Sus scrofa RPL22 (Large ribosomal subunit protein eL22)

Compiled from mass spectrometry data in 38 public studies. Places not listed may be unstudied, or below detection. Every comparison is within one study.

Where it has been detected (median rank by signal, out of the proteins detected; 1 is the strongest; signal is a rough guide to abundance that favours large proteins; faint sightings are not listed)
- pancreas  #90 of 6500 (2 studies, 84 to 96)
- pancreatic ductal organoids  #140 of 8300 (1 study)
- muscle satellite cells  #87 of 2700 (1 study)
- WSL cells  #150 of 3300 (2 studies, 150 to 160)
- articular cartilage  #65 of 520 (1 study)
- monocyte-derived macrophages  #44 of 170 (1 study)
- monocyte-derived macrophages (Sus scrofa with Suid alphaherpesvirus 1)  #52 of 200 (1 study)
- monocyte-derived macrophages (Sus scrofa with African swine fever virus)  #72 of 270 (1 study)
- jejunum  #300 of 3500 (1 study)
- jejunum (Sus scrofa domesticus with Porcine epidemic diarrhea virus)  #190 of 1300 (1 study)
- cecum  #340 of 3500 (1 study)
- duodenum  #380 of 3500 (1 study)
- jejunum  #240 of 1300 (1 study)
- IPEC-J2 cells (Sus scrofa with Salmonella enterica)  #310 of 2100 (1 study)
- airway leukocytes  #350 of 2400 (1 study)
- skeletal muscle (thigh)  #300 of 1700 (1 study)
- peripheral blood mononuclear cells  #400 of 2800 (1 study)
- distal colon  #450 of 3200 (1 study)
- mandibular alveolar bone  #170 of 400 (1 study)
- ileum  #510 of 3300 (1 study)
- skeletal muscle (upper arm)  #350 of 1600 (1 study)
- lung  #640 of 4200 (2 studies, 440 to 860)
- maxillary alveolar bone  #220 of 430 (1 study)
- skeletal muscle  #460 of 1800 (4 studies, 360 to 750)
- adenohypophysis  #570 of 2600 (1 study)
- liver  #530 of 1900 (1 study)
- proximal colon  #720 of 3500 (1 study)
- small intestine submucosa  #470 of 1300 (1 study)
- lung lower lobe  #750 of 3200 (1 study)
- biceps femoris muscle  #400 of 910 (1 study)
- liver  #540 of 1500 (1 study)
- lung upper lobe  #760 of 2900 (1 study)
- triceps brachii muscle  #440 of 950 (1 study)
- heart  #640 of 2000 (2 studies, 580 to 700)
- IPEC-J2 cells  #650 of 2000 (1 study)
- longissimus dorsi muscle  #1200 of 5100 (1 study)
- cerebral cortex  #1100 of 4600 (1 study)
- kidney  #1000 of 3300 (1 study)
- artery  #870 of 2100 (1 study)
- stomach pylorus  #1100 of 3000 (1 study)
- heart left ventricle  #980 of 2400 (2 studies, 800 to 1200)
- vocal fold  #840 of 1600 (1 study)
- glomerulus  #810 of 1400 (1 study)
- stomach fundus  #1100 of 2400 (1 study)
- caudate nucleus  #1700 of 5100 (1 study)
- granulosa cells  #1500 of 3700 (2 studies, 1400 to 1600)
- endometrium  #2400 of 5100 (1 study)
- anterior pituitary cells  #3800 of 6400 (1 study)

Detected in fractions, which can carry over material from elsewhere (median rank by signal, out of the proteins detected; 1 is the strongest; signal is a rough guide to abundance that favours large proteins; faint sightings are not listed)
- small intestine, extracellular matrix  #58 of 700 (1 study)
- stomach, extracellular matrix  #65 of 560 (1 study)
- small intestine, decellularized extracellular matrix  #98 of 730 (1 study)
- liver, microsomes  #250 of 1000 (2 studies, 30 to 470)
- gastric parietal cells, tubulovesicles  #620 of 2400 (1 study)
- gastric parietal cells, stimulation-associated vesicles  #680 of 2400 (1 study)